== Sphingolipid panel of spinal cord from adult female C57BL/6J mice fed a low-fat diet ==

Lumbosacral spinal cord was taken from adult female C57BL/6J mice kept on a low-fat control diet for seven weeks, in a study of how dietary fat affects myelin after spinal cord injury. The study includes both injured and uninjured mice, and it is not stated which these animals were. A targeted LC-MS/MS panel measured ceramides, dihydroceramides, the sphingoid bases sphingosine and sphinganine, and sphingosine-1-phosphate (S1P). Ceramides are the backbone of sphingomyelin and of the galactolipids that make up much of myelin.

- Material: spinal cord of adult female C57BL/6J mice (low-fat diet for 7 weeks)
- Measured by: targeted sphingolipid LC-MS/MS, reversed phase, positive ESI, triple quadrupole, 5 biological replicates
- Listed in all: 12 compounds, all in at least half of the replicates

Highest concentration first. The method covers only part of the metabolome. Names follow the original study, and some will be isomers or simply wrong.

1. Cer 18:1;O2/18:0
2. Cer 18:1;O2/24:1
3. Cer 18:1;O2/22:0
4. Cer 18:1;O2/20:0
5. S1P
6. Cer 18:1;O2/24:0
7. Cer 18:0;O2/18:0
8. Sphingosine
9. Cer 18:1;O2/16:0
10. Sphinganine
11. Cer 18:0;O2/16:0
12. Cer 18:1;O2/14:0

C18:0 ceramide ranks highest, which fits the neuron-enriched ceramide synthase CerS1 that makes stearoyl ceramides in the nervous system. The very-long-chain species C24:1, C22:0 and C20:0 follow, in line with CerS2 activity in oligodendrocytes and myelin. Dihydroceramides and free sphingoid bases are minor, and only the species in this targeted panel were measured.